Drosophila melanogaster CG33085 – Uncharacterized protein, isoform A

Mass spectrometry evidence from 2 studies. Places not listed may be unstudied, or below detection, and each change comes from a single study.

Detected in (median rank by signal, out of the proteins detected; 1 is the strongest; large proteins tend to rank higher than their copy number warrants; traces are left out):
head; rank 1800 of 5300 (1 study)

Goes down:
indirect flight muscles of adult Drosophila melanogaster; salm knockdown vs wild type: 2.7-fold (n=2)

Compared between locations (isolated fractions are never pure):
Drosophila melanogaster; jump muscle vs flight muscle: 2.7-fold lower (n=2)